# LOC100499852 (40S ribosomal protein S24) in Glycine max

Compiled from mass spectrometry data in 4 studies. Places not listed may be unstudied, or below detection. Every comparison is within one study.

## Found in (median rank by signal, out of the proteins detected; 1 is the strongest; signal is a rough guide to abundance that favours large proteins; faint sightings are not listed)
root	#390 of 5500 (1 study)
tofu	#250 of 1300 (1 study)
miso (microbial community with Glycine max)	#260 of 1200 (1 study)
radicle	#510 of 3100 (1 study)
leaf	#1200 of 7200 (1 study)